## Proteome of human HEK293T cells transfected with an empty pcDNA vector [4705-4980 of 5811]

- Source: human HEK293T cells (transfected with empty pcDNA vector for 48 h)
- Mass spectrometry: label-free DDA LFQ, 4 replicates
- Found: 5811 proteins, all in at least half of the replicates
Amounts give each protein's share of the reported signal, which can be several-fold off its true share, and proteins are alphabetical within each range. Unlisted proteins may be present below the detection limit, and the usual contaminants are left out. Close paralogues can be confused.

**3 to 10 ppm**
- ABAT, 4-aminobutyrate aminotransferase, mitochondrial [P80404]
- ABL2, Tyrosine-protein kinase ABL2 [P42684]
- ACADL, Long-chain specific acyl-CoA dehydrogenase, mitochondrial [P28330]
- ACAP2, Arf-GAP with coiled-coil, ANK repeat and PH domain-containing protein 2 [Q15057]
- ADARB1, Double-stranded RNA-specific editase 1 [P78563]
- ADGRE5, Adhesion G protein-coupled receptor E5 [P48960]
- AGTPBP1, Cytosolic carboxypeptidase 1 [Q9UPW5]
- ALAD, Delta-aminolevulinic acid dehydratase [P13716]
- ALDH1L1, Cytosolic 10-formyltetrahydrofolate dehydrogenase [O75891]
- ALKBH2, DNA oxidative demethylase ALKBH2 [Q6NS38]
- ANAPC16, Anaphase-promoting complex subunit 16 [Q96DE5]
- ANAPC2, Anaphase-promoting complex subunit 2 [Q9UJX6]
- ANAPC4, Anaphase-promoting complex subunit 4 [Q9UJX5]
- ANGEL1, Protein angel homolog 1 [Q9UNK9]
- ANK2, Ankyrin-2 [Q01484]
- AP1S2, AP-1 complex subunit sigma-2 [P56377]
- APH1A, Gamma-secretase subunit APH-1A [Q96BI3]
- ARHGAP35, Rho GTPase-activating protein 35 [Q9NRY4]
- ARHGAP5, Rho GTPase-activating protein 5 [Q13017]
- ARHGAP8, Rho GTPase-activating protein 8 [P85298]
- ARVCF, Splicing regulator ARVCF [O00192]
- ASDURF, ASNSD1 upstream open reading frame protein [L0R819]
- ASF1B, Histone chaperone ASF1B [Q9NVP2]
- ATF2, Cyclic AMP-dependent transcription factor ATF-2 [P15336]
- ATF3, Cyclic AMP-dependent transcription factor ATF-3 [P18847]
- ATP7A, Copper-transporting ATPase 1 [Q04656]
- ATXN7L3B, Ataxin-7-like protein 3B [Q96GX2]
- BCL10, B-cell lymphoma/leukemia 10 [O95999]
- BCL11A, BCL11 transcription factor A [Q9H165]
- BOD1, Biorientation of chromosomes in cell division protein 1 [Q96IK1]
- BORCS7, BLOC-1-related complex subunit 7 [Q96B45]
- BRAP, BRCA1-associated protein [Q7Z569]
- BTD, Biotinidase [P43251]
- C17orf75, Protein Njmu-R1 [Q9HAS0]
- C1GALT1C1, C1GALT1-specific chaperone 1 [Q96EU7]
- C2CD2L, Phospholipid transfer protein C2CD2L [O14523]
- CABIN1, Calcineurin-binding protein cabin-1 [Q9Y6J0]
- CADM4, Cell adhesion molecule 4 [Q8NFZ8]
- CAND2, Cullin-associated NEDD8-dissociated protein 2 [O75155]
- CAP2, Adenylyl cyclase-associated protein 2 [P40123]
- CAV1, Caveolin-1 [Q03135]
- CBX6, Chromobox protein homolog 6 [O95503]
- CCDC127, Coiled-coil domain-containing protein 127 [Q96BQ5]
- CDC7, Cell division cycle 7-related protein kinase [O00311]
- CENPM, Centromere protein M [Q9NSP4]
- CEP41, Centrosomal protein of 41 kDa [Q9BYV8]
- CETN3, Centrin-3 [O15182]
- CHML, Rab proteins geranylgeranyltransferase component A 2 [P26374]
- CHMP7, Charged multivesicular body protein 7 [Q8WUX9]
- CHUK, Inhibitor of nuclear factor kappa-B kinase subunit alpha [O15111]
- CKS2, Cyclin-dependent kinases regulatory subunit 2 [P33552]
- CNOT4, CCR4-NOT transcription complex subunit 4 [O95628]
- COMMD2, COMM domain-containing protein 2 [Q86X83]
- COMTD1, Catechol O-methyltransferase domain-containing protein 1 [Q86VU5]
- CPPED1, Serine/threonine-protein phosphatase CPPED1 [Q9BRF8]
- CSNK1G3, Casein kinase I isoform gamma-3 [Q9Y6M4]
- CTH, Cystathionine gamma-lyase [P32929]
- CUEDC2, CUE domain-containing protein 2 [Q9H467]
- DCAF1, DDB1- and CUL4-associated factor 1 [Q9Y4B6]
- DCAF16, DDB1- and CUL4-associated factor 16 [Q9NXF7]
- DCTN3, Dynactin subunit 3 [O75935]
- DIP2B, Disco-interacting protein 2 homolog B [Q9P265]
- DNAJB4, DnaJ homolog subfamily B member 4 [Q9UDY4]
- DNLZ, DNL-type zinc finger protein [Q5SXM8]
- DOCK11, Dedicator of cytokinesis protein 11 [Q5JSL3]
- DOLPP1, Dolichyldiphosphatase 1 [Q86YN1]
- DPP9, Dipeptidyl peptidase 9 [Q86TI2]
- DYNLT3, Dynein light chain Tctex-type 3 [P51808]
- EAPP, E2F-associated phosphoprotein [Q56P03]
- EBF3/EBF1, Transcription factor COE3 [Q9H4W6]
- EFR3A, Protein EFR3 homolog A [Q14156]
- EI24, Etoposide-induced protein 2.4 homolog [O14681]
- EIF4EBP2, Eukaryotic translation initiation factor 4E-binding protein 2 [Q13542]
- EIPR1, EARP and GARP complex-interacting protein 1 [Q53HC9]
- ELMO2, Engulfment and cell motility protein 2 [Q96JJ3]
- EMC9, ER membrane protein complex subunit 9 [Q9Y3B6]
- EPHA7, Ephrin type-A receptor 7 [Q15375]
- EPHB4, Ephrin type-B receptor 4 [P54760]
- ERCC4, DNA repair endonuclease XPF [Q92889]
- ERO1B, ERO1-like protein beta [Q86YB8]
- ETNK1, Ethanolamine kinase 1 [Q9HBU6]
- EXOC6, Exocyst complex component 6 [Q8TAG9]
- FAM234A, Protein FAM234A [Q9H0X4]
- FAM241B, Protein FAM241B [Q96D05]
- FAM76A, Protein FAM76A [Q8TAV0]
- FAM76B, Protein FAM76B [Q5HYJ3]
- FBXW11, F-box/WD repeat-containing protein 11 [Q9UKB1]
- FHL3, Four and a half LIM domains protein 3 [Q13643]
- FNBP1, Formin-binding protein 1 [Q96RU3]
- FOXK2, Forkhead box protein K2 [Q01167]
- FOXP1, Forkhead box protein P1 [Q9H334]
- FYCO1, FYVE and coiled-coil domain-containing protein 1 [Q9BQS8]
- GCA, Grancalcin [P28676]
- GIGYF1, GRB10-interacting GYF protein 1 [O75420]
- GLCE, D-glucuronyl C5-epimerase [O94923]
- GLRX, Glutaredoxin-1 [P35754]
- GLRX2, Glutaredoxin-2, mitochondrial [Q9NS18]
- GLT8D1, Glycosyltransferase 8 domain-containing protein 1 [Q68CQ7]
- GLTP, Glycolipid transfer protein [Q9NZD2]
- GPATCH11, G patch domain-containing protein 11 [Q8N954]
- GTF2H3, General transcription factor IIH subunit 3 [Q13889]
- GUSB, Beta-glucuronidase [P08236]
- HASPIN, Serine/threonine-protein kinase haspin [Q8TF76]
- HDDC3, Guanosine-3',5'-bis(diphosphate) 3'-pyrophosphohydrolase MESH1 [Q8N4P3]
- HELZ, Probable helicase with zinc finger domain [P42694]
- HERC5, E3 ISG15--protein ligase HERC5 [Q9UII4]
- HJURP, Holliday junction recognition protein [Q8NCD3]
- HMGXB4, HMG domain-containing protein 4 [Q9UGU5]
- HOMER2, Homer protein homolog 2 [Q9NSB8]
- HOXA11, Homeobox protein Hox-A11 [P31270]
- HOXA13, Homeobox protein Hox-A13 [P31271]
- HOXC9, Homeobox protein Hox-C9 [P31274]
- HOXD11, Homeobox protein Hox-D11 [P31277]
- HS6ST2, Heparan-sulfate 6-O-sulfotransferase 2 [Q96MM7]
- ICE2, Little elongation complex subunit 2 [Q659A1]
- IFITM1/IFITM2/IFITM3, Interferon-induced transmembrane protein 1 [P13164]
- IMPACT, Protein IMPACT [Q9P2X3]
- INIP, SOSS complex subunit C [Q9NRY2]
- INTS10, Integrator complex subunit 10 [Q9NVR2]
- INTS6, Integrator complex subunit 6 [Q9UL03]
- INTS8, Integrator complex subunit 8 [Q75QN2]
- IP6K1, Inositol hexakisphosphate kinase 1 [Q92551]
- IRF3, Interferon regulatory factor 3 [Q14653]
- ITM2C, Integral membrane protein 2C [Q9NQX7]
- ITSN1, Intersectin-1 [Q15811]
- KAT2A, Histone acetyltransferase KAT2A [Q92830]
- KCT2, Keratinocyte-associated transmembrane protein 2 [Q8NC54]
- KIF15, Kinesin-like protein KIF15 [Q9NS87]
- KIF1B, Kinesin-like protein KIF1B [O60333]
- KIF3A, Kinesin-like protein KIF3A [Q9Y496]
- KIRREL1, Kin of IRRE-like protein 1 [Q96J84]
- KNTC1, Kinetochore-associated protein 1 [P50748]
- KTI12, Protein KTI12 homolog [Q96EK9]
- LGALS1, Galectin-1 [P09382]
- LGALS3BP, Galectin-3-binding protein [Q08380]
- LGALSL, Galectin-related protein [Q3ZCW2]
- LIAS, Lipoyl synthase, mitochondrial [O43766]
- LRP1, Prolow-density lipoprotein receptor-related protein 1 [Q07954]
- MAEA, E3 ubiquitin-protein transferase MAEA [Q7L5Y9]
- MAP4K5, Mitogen-activated protein kinase kinase kinase kinase 5 [Q9Y4K4]
- MBIP, MAP3K12-binding inhibitory protein 1 [Q9NS73]
- MED28, Mediator of RNA polymerase II transcription subunit 28 [Q9H204]
- MED29, Mediator of RNA polymerase II transcription subunit 29 [Q9NX70]
- MED30, Mediator of RNA polymerase II transcription subunit 30 [Q96HR3]
- METTL2B, tRNA N(3)-cytidine methyltransferase METTL2B [Q6P1Q9]
- MGAM, Maltase-glucoamylase [O43451]
- MICALL1, MICAL-like protein 1 [Q8N3F8]
- MIEN1, Migration and invasion enhancer 1 [Q9BRT3]
- MIER1, Mesoderm induction early response protein 1 [Q8N108]
- MIS12, Protein MIS12 homolog [Q9H081]
- MT-CO1, Cytochrome c oxidase subunit 1 [P00395]
- NAA38, N-alpha-acetyltransferase 38, NatC auxiliary subunit [Q9BRA0]
- NCK1, SH2/SH3 adapter protein NCK1 [P16333]
- NCKIPSD, NCK-interacting protein with SH3 domain [Q9NZQ3]
- NOPCHAP1, NOP protein chaperone 1 [Q8N5I9]
- NRAS, GTPase NRas [P01111]
- NRBF2, Nuclear receptor-binding factor 2 [Q96F24]
- NRP1, Neuropilin-1 [O14786]
- NSL1, Kinetochore-associated protein NSL1 homolog [Q96IY1]
- NT5C2, Cytosolic purine 5'-nucleotidase [P49902]
- NUDT15, Nucleotide triphosphate diphosphatase NUDT15 [Q9NV35]
- ORC6, Origin recognition complex subunit 6 [Q9Y5N6]
- ORMDL3, ORM1-like protein 3 [Q8N138]
- OSBPL3, Oxysterol-binding protein-related protein 3 [Q9H4L5]
- OTUD5, OTU domain-containing protein 5 [Q96G74]
- OTULIN, Ubiquitin thioesterase otulin [Q96BN8]
- PACC1, Proton-activated chloride channel [Q9H813]
- PARD6B, Partitioning defective 6 homolog beta [Q9BYG5]
- PCYT2, Ethanolamine-phosphate cytidylyltransferase [Q99447]
- PDLIM3, PDZ and LIM domain protein 3 [Q53GG5]
- PDRG1, p53 and DNA damage-regulated protein 1 [Q9NUG6]
- PHKG2, Phosphorylase b kinase gamma catalytic chain, liver/testis isoform [P15735]
- PIGU, GPI-anchor transamidase component PIGU [Q9H490]
- PIGX, GPI alpha-1,4-mannosyltransferase I, stabilizing subunit [Q8TBF5]
- PIK3C3, Phosphatidylinositol 3-kinase catalytic subunit type 3 [Q8NEB9]
- PIP4K2B, Phosphatidylinositol 5-phosphate 4-kinase type-2 beta [P78356]
- PKNOX1, Homeobox protein PKNOX1 [P55347]
- PODXL2, Podocalyxin-like protein 2 [Q9NZ53]
- POGLUT1, Protein O-glucosyltransferase 1 [Q8NBL1]
- POLR2K, DNA-directed RNA polymerases I, II, and III subunit RPABC4 [P53803]
- POP5, Ribonuclease P/MRP protein subunit POP5 [Q969H6]
- PPP1R14C, Protein phosphatase 1 regulatory subunit 14C [Q8TAE6]
- PPP1R21, Protein phosphatase 1 regulatory subunit 21 [Q6ZMI0]
- PPTC7, Protein phosphatase PTC7 homolog [Q8NI37]
- PRTFDC1, Phosphoribosyltransferase domain-containing protein 1 [Q9NRG1]
- PRUNE1, Exopolyphosphatase PRUNE1 [Q86TP1]
- PSMG4, Proteasome assembly chaperone 4 [Q5JS54]
- PTPN23, Tyrosine-protein phosphatase non-receptor type 23 [Q9H3S7]
- PUM2, Pumilio homolog 2 [Q8TB72]
- PXN, Paxillin [P49023]
- QSER1, Glutamine and serine-rich protein 1 [Q2KHR3]
- RAB22A, Ras-related protein Rab-22A [Q9UL26]
- RAB39A, Ras-related protein Rab-39A [Q14964]
- RAB3B, Ras-related protein Rab-3B [P20337]
- RAB43, Ras-related protein Rab-43 [Q86YS6]
- RAB5IF, GEL complex subunit OPTI [Q9BUV8]
- RCE1, CAAX prenyl protease 2 [Q9Y256]
- RHOB, Rho-related GTP-binding protein RhoB [P62745]
- RIC8A, Chaperone Ric-8A [Q9NPQ8]
- RNF121/RNF175, E3 ubiquitin ligase RNF121 [Q9H920]
- RNF167, E3 ubiquitin-protein ligase RNF167 [Q9H6Y7]
- RPUSD4, Pseudouridylate synthase RPUSD4, mitochondrial [Q96CM3]
- RRAGA, Ras-related GTP-binding protein A [Q7L523]
- RRN3, RNA polymerase I-specific transcription initiation factor RRN3 [Q9NYV6]
- RSBN1, Lysine-specific demethylase 9 [Q5VWQ0]
- RTN2, Reticulon-2 [O75298]
- RWDD4, RWD domain-containing protein 4 [Q6NW29]
- SCD5, Stearoyl-CoA desaturase 5 [Q86SK9]
- SCLY, Selenocysteine lyase [Q96I15]
- SEC61A2, Protein transport protein Sec61 subunit alpha isoform 2 [Q9H9S3]
- SENP2, Sentrin-specific protease 2 [Q9HC62]
- SEPTIN10, Septin-10 [Q9P0V9]
- SETDB1, Histone-lysine N-methyltransferase SETDB1 [Q15047]
- SGO2, Shugoshin 2 [Q562F6]
- SHC1, SHC-transforming protein 1 [P29353]
- SIX1/SIX2, Homeobox protein SIX1 [Q15475]
- SLC12A9, Solute carrier family 12 member 9 [Q9BXP2]
- SLC18B1, MFS-type transporter SLC18B1 [Q6NT16]
- SLC1A4, Neutral amino acid transporter A [P43007]
- SLC9A1, Sodium/hydrogen exchanger 1 [P19634]
- SMIM13, Small integral membrane protein 13 [P0DJ93]
- SMIM26, Small integral membrane protein 26 [A0A096LP01]
- SMYD5, Protein-lysine N-trimethyltransferase SMYD5 [Q6GMV2]
- SNX18, Sorting nexin-18 [Q96RF0]
- SPAG7, Sperm-associated antigen 7 [O75391]
- SPAST, Spastin [Q9UBP0]
- SSBP3, Single-stranded DNA-binding protein 3 [Q9BWW4]
- STAG1, Cohesin subunit SA-1 [Q8WVM7]
- STK24, Serine/threonine-protein kinase 24 [Q9Y6E0]
- SUPT7L, STAGA complex 65 subunit gamma [O94864]
- TAB2, TGF-beta-activated kinase 1 and MAP3K7-binding protein 2 [Q9NYJ8]
- TADA2B, Transcriptional adapter 2-beta [Q86TJ2]
- TAF5L, TAF5-like RNA polymerase II p300/CBP-associated factor-associated factor 65 kDa subunit 5L [O75529]
- TAF9B, Transcription initiation factor TFIID subunit 9B [Q9HBM6]
- TAPT1, Transmembrane anterior posterior transformation protein 1 homolog [Q6NXT6]
- TBC1D5, TBC1 domain family member 5 [Q92609]
- TBP/TBPL2, TATA-box-binding protein [P20226]
- TCF3, Transcription factor E2-alpha [P15923]
- THAP11, THAP domain-containing protein 11 [Q96EK4]
- TIMM10B, Mitochondrial import inner membrane translocase subunit Tim10 B [Q9Y5J6]
- TMEM14C, Transmembrane protein 14C [Q9P0S9]
- TMSB4X, Thymosin beta-4 [P62328]
- TOMM40L, Mitochondrial import receptor subunit TOM40B [Q969M1]
- TOMM5, Mitochondrial import receptor subunit TOM5 homolog [Q8N4H5]
- TOR3A, Torsin-3A [Q9H497]
- TPBG, Trophoblast glycoprotein [Q13641]
- TPRG1L, Tumor protein p63-regulated gene 1-like protein [Q5T0D9]
- TRAPPC6B, Trafficking protein particle complex subunit 6B [Q86SZ2]
- TRIM41, E3 ubiquitin-protein ligase TRIM41 [Q8WV44]
- TRPS1, Zinc finger transcription factor Trps1 [Q9UHF7]
- TSR3, 18S rRNA aminocarboxypropyltransferase [Q9UJK0]
- TTC9C, Tetratricopeptide repeat protein 9C [Q8N5M4]
- TUT7, Terminal uridylyltransferase 7 [Q5VYS8]
- UBA52, Ubiquitin-ribosomal protein eL40 fusion protein [P62987]
- UBE2J2, Ubiquitin-conjugating enzyme E2 J2 [Q8N2K1]
- UBIAD1, UbiA prenyltransferase domain-containing protein 1 [Q9Y5Z9]
- UBL7, Ubiquitin-like protein 7 [Q96S82]
- UBR2, E3 ubiquitin-protein ligase UBR2 [Q8IWV8]
- UNC5B, Netrin receptor UNC5B [Q8IZJ1]
- URI1, Unconventional prefoldin RPB5 interactor 1 [O94763]
- VCPIP1, Deubiquitinating protein VCPIP1 [Q96JH7]
- VEZF1, Vascular endothelial zinc finger 1 [Q14119]
- VPS13C, Intermembrane lipid transfer protein VPS13C [Q709C8]
- VPS26C, Vacuolar protein sorting-associated protein 26C [O14972]
- VTI1A, Vesicle transport through interaction with t-SNAREs homolog 1A [Q96AJ9]
- WASH3P/WASH2P/WASHC1, Putative WAS protein family homolog 3 [C4AMC7]
- WBP2, WW domain-binding protein 2 [Q969T9]
- WDR41, WD repeat-containing protein 41 [Q9HAD4]
- WDR45B, WD repeat domain phosphoinositide-interacting protein 3 [Q5MNZ6]
- WDR91, WD repeat-containing protein 91 [A4D1P6]
- XRCC4, DNA repair protein XRCC4 [Q13426]
- ZCCHC10, Zinc finger CCHC domain-containing protein 10 [Q8TBK6]
- ZNF330, Zinc finger protein 330 [Q9Y3S2]
- ZNF444, Zinc finger protein 444 [Q8N0Y2]
- ZNF691, Zinc finger protein 691 [Q5VV52]
- ZWINT, Outer kinetochore KNL1 complex subunit ZWINT [O95229]